**Tb927.11.11480 (Trichohyalin, putative) in Trypanosoma brucei**

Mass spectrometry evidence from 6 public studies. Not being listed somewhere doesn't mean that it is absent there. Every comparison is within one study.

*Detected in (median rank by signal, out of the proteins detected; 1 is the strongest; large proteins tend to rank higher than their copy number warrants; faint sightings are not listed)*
* bloodstream form [#560 of 3900 (1 study)]
* cultured cells [#910 of 3700 (4 studies, 340 to 2200)]

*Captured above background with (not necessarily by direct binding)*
* TbVPS23 pull-down vs untagged control pull-down, in anti-GFP pull-downs from cryomilled Trypanosoma brucei cells: 3x (n=2)